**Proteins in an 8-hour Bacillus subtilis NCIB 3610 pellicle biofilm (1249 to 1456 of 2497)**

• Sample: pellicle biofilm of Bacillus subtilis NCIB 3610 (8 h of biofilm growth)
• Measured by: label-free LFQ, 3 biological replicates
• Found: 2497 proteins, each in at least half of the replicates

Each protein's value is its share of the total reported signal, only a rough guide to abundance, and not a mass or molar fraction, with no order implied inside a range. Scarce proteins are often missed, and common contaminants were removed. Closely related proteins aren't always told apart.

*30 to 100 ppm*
aadK (Aminoglycoside 6-adenylyltransferase); acuB (Acetoin utilization protein AcuB); aimA (Glutamate/serine transporter AimA); albC (Putative ABC transporter ATP-binding protein AlbC); aldY (Putative aldehyde dehydrogenase AldY); alsD (Alpha-acetolactate decarboxylase); ansA (L-asparaginase 1); bpr (Bacillopeptidase F); bsaA (Glutathione peroxidase homolog BsaA).
bslB (Probable biofilm-surface layer protein B); cccB (Cytochrome c-551); clpQ (ATP-dependent protease subunit ClpQ); coaA (Pantothenate kinase); coaE (Dephospho-CoA kinase); coaX (Type III pantothenate kinase); csn (Chitosanase); csoR (Copper-sensing transcriptional repressor CsoR); cssR (Transcriptional regulatory protein CssR).
ctaC (Cytochrome c oxidase subunit 2); cwlS (D-gamma-glutamyl-meso-diaminopimelic acid endopeptidase CwlS); cypX (Pulcherriminic acid synthase); dabA (Probable inorganic carbon transporter subunit DabA); dfrA (Dihydrofolate reductase); dltC (D-alanyl carrier protein); dltE (Uncharacterized oxidoreductase DltE); ecfA (Energy-coupling factor transporter ATP-binding protein EcfA1); epr (Minor extracellular protease Epr).
epsI (Putative pyruvyl transferase EpsI); exuR (Probable HTH-type transcriptional repressor ExuR); fhuC (Iron(3+)-hydroxamate import ATP-binding protein FhuC); flhA (Flagellar biosynthesis protein FlhA); fliD (Flagellar hook-associated protein 2); fliH (Probable flagellar assembly protein FliH); fra (Intracellular iron chaperone frataxin); frlD (Fructosamine kinase FrlD); fruK (1-phosphofructokinase).
gamR (HTH-type transcriptional repressor GamR); gapB (Glyceraldehyde-3-phosphate dehydrogenase 2); glpP (Glycerol uptake operon antiterminator regulatory protein); gltC (Transcriptional dual regulator GltC); hemW (Heme chaperone HemW); hepT (Heptaprenyl diphosphate synthase component 2); hfq (RNA-binding protein Hfq); hisK (Histidinol-phosphatase); holA (DNA polymerase III subunit delta).
iolG (Inositol 2-dehydrogenase/D-chiro-inositol 3-dehydrogenase); iolI (Inosose isomerase); katX (Catalase X); kbl (8-amino-7-oxononanoate synthase 1); levR (Transcriptional regulatory protein LevR); ltaS1 (Lipoteichoic acid synthase 1); lutA (Lactate utilization protein A); maeA (NAD-dependent malic enzyme 2); menC (o-succinylbenzoate synthase).
mhqD (Putative hydrolase MhqD); misCB (Membrane protein insertase MisCB); moaB (Molybdenum cofactor biosynthesis protein B); mreBH (Cell shape-determining protein MreBH); mtlA (PTS system mannitol-specific EIICB component); murQ (N-acetylmuramic acid 6-phosphate etherase); mutM (Formamidopyrimidine-DNA glycosylase); mutY (Adenine DNA glycosylase); nasF (Uroporphyrinogen-III C-methyltransferase).
nrdR (Transcriptional repressor NrdR); ntdB (Kanosamine-6-phosphate phosphatase); oppB (Oligopeptide transport system permease protein OppB); opuCC (Glycine betaine/carnitine/choline-binding protein OpuCC); pabC (Aminodeoxychorismate lyase); pbpE (Penicillin-binding protein 4*); pbpX (Putative penicillin-binding protein PbpX); pcp (Pyrrolidone-carboxylate peptidase); pcrB (Heptaprenylglyceryl phosphate synthase).
penP (Beta-lactamase); pfyP (Blue-light photoreceptor); pksD (Polyketide biosynthesis acyltransferase homolog PksD); ptsG (PTS system glucose-specific EIICBA component); queD (6-carboxy-5,6,7,8-tetrahydropterin synthase); racE (Glutamate racemase 1); rapC (Regulatory protein RapC); rarA (Replication-associated recombination protein A); RBAM_015500 (Putative regulatory protein RBAM_015500).
rbsR (Ribose operon repressor); recR (Recombination protein RecR); resA (Thiol-disulfide oxidoreductase ResA); rlmCD (23S rRNA (uracil-C(5))-methyltransferase RlmCD); rlmH (Ribosomal RNA large subunit methyltransferase H); rlmP (23S rRNA (guanosine(2553)-2'-O)-methyltransferase RlmP); rnz (Ribonuclease Z); rph (Rifampicin phosphotransferase); rsbRC (RsbT co-antagonist protein RsbRC).
rsgA (Small ribosomal subunit biogenesis GTPase RsgA); ruvA (Holliday junction branch migration complex subunit RuvA); sbcC (Nuclease SbcCD subunit C); sfp (4'-phosphopantetheinyl transferase Sfp); sigW (ECF RNA polymerase sigma factor SigW); skfG (Uncharacterized protein SkfG); smpB (SsrA-binding protein); speH (S-adenosylmethionine decarboxylase proenzyme); spoIIIE (DNA translocase SpoIIIE).
tmk (Thymidylate kinase); trmD (tRNA (guanine-N(1)-)-methyltransferase); trmR (tRNA 5-hydroxyuridine methyltransferase); truB (tRNA pseudouridine synthase B); ugtP (Processive diacylglycerol beta-glucosyltransferase); walK (Sensor histidine kinase WalK); xylA (Xylose isomerase); yacL (Uncharacterized PIN and TRAM-domain containing protein YacL); ybaJ (Uncharacterized methyltransferase YbaJ).
ybcF (Putative carbonic anhydrase-like protein YbcF); ybcI (Uncharacterized protein YbcI); ybyB (Uncharacterized protein YbyB); ycbG (Uncharacterized HTH-type transcriptional regulator YcbG); ycdF (Glucose 1-dehydrogenase 2); yckB (Probable ABC transporter extracellular-binding protein YckB); ycsA (Probable tartrate dehydrogenase/decarboxylase); ycsI (Putative hydro-lyase YcsI); ydeI (Uncharacterized protein YdeI).
ydeO (UPF0750 membrane protein YdeO); ydeQ (Uncharacterized NAD(P)H oxidoreductase YdeQ); ydfG (Uncharacterized protein YdfG); ydiP (Type II methyltransferase M2.BsuMI); ydiR (Type II restriction enzyme BsuMI component YdiR); yeaA (Uncharacterized protein YeaA); yebC (Uncharacterized protein YebC); yerA (Putative adenine deaminase YerA); yerD (Glutamate synthase large subunit-like protein YerD).
yfhH (Uncharacterized protein YfhH); yfjD (Uncharacterized lipoprotein YfjD); yflK (Uncharacterized protein YflK); yhaP (Uncharacterized protein YhaP); yheB (UPF0754 membrane protein YheB); yhzB (Uncharacterized protein YhzB); yitH (Uncharacterized N-acetyltransferase YitH); yjbC (Putative acetyltransferase YjbC); yjbK (Putative triphosphatase YjbK).
yjcF (Uncharacterized N-acetyltransferase YjcF); yjcM (Uncharacterized protein YjcM); yjoB (Uncharacterized ATPase YjoB); yjqA (Uncharacterized protein YjqA); ykfA (Probable murein peptide carboxypeptidase); ykhA (Uncharacterized acyl-CoA thioester hydrolase YkhA); ykqA (Putative gamma-glutamylcyclotransferase YkqA); ykuN (Probable flavodoxin 1); ylbL (Uncharacterized protein YlbL).
ylxF (FlaA locus 22.9 kDa protein); ylxM (UPF0122 protein YlxM); ylxR (Uncharacterized protein YlxR); ymaB (Protein YmaB); yneP (Putative acyl-CoA thioesterase YneP); yoaH (Putative methyl-accepting chemotaxis protein YoaH); yobK (Immunity protein YobK); yokA (Resolvase homolog YokA); yokD (SPbeta prophage-derived aminoglycoside N(3')-acetyltransferase-like protein YokD).
yokE (SPbeta prophage-derived uncharacterized protein YokE); yokJ (Immunity protein YokJ); ypcP (5'-3' exonuclease); yphF (Uncharacterized protein YphF); ypiB (UPF0302 protein YpiB); ypmQ (SCO1 protein homolog); ypmS (Uncharacterized protein YpmS); yqaE (Uncharacterized HTH-type transcriptional regulator YqaE); yqiR (Putative sigma L-dependent transcriptional regulator YqiR).
yqiS (Probable phosphate butyryltransferase); yqjY (Uncharacterized protein YqjY); yqkA (UPF0157 protein YqkA); yqxC (Putative rRNA methyltransferase YqxC); yqxJ (Uncharacterized protein YqxJ); yrbE (Uncharacterized oxidoreductase YrbE); yrdA (Uncharacterized protein YrdA); yrrK (Putative pre-16S rRNA nuclease); ysdB (Sigma-w pathway protein YsdB).
yslB (Uncharacterized protein YslB); ysmA (Uncharacterized protein YsmA); ysmB (Uncharacterized HTH-type transcriptional regulator YsmB); ysoA (TPR repeat-containing protein YsoA); ytbE (Uncharacterized oxidoreductase YtbE); ytkA (Uncharacterized protein YtkA); ytkD (Putative 8-oxo-dGTP diphosphatase YtkD); ytlI (HTH-type transcriptional regulator YtlI); ytlQ (Uncharacterized protein YtlQ).
ytmB (Uncharacterized protein YtmB); ytnM (Probable membrane transporter protein YtnM); ytpA (Phospholipase YtpA); ytqA (Uncharacterized protein YtqA); ytrB (ABC transporter ATP-binding protein YtrB); ytrF (ABC transporter permease YtrF); ytzG (Uncharacterized RNA pseudouridine synthase YtzG); yugP (Putative membrane protease YugP); yumB (NADH dehydrogenase-like protein YumB).
yutD (Putative antitoxin YutD); yuxH (Uncharacterized protein YuxH); yvaG (Uncharacterized oxidoreductase YvaG); yvcB (Putative uncharacterized protein YvcB); yvrO (Uncharacterized ABC transporter ATP-binding protein YvrO); yvyF (Uncharacterized protein YvyF); yvyI (Putative mannose-6-phosphate isomerase YvyI); ywbO (Uncharacterized protein YwbO); ywdF (Uncharacterized glycosyltransferase YwdF).
ywhA (Uncharacterized HTH-type transcriptional regulator YwhA); ywiB (Uncharacterized beta-barrel protein YwiB); ywjG (Uncharacterized protein YwjG); ywlE (Protein-arginine-phosphatase); ywnB (Uncharacterized protein YwnB); ywqA (Putative ATP-dependent helicase/translocase YwqA); ywrF (Uncharacterized protein YwrF); yyaL (Uncharacterized protein YyaL); yybB (Probable metallo-hydrolase YybB).
znuC (High-affinity zinc uptake system ATP-binding protein ZnuC).